Title: 5577334 (MMS19 nucleotide excision repair protein) in Aedes aegypti

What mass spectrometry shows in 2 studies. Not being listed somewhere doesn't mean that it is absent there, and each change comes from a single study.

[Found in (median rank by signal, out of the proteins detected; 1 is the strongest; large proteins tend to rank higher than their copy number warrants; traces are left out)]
* testis (Aedes aegypti with Wolbachia pipientis) — rank 960 of 2400 (1 study)
* midgut — rank 1200 of 2900 (1 study)

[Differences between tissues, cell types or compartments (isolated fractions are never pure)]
* early embryo vs testis — Aedes aegypti — quantified only in testis (n=3)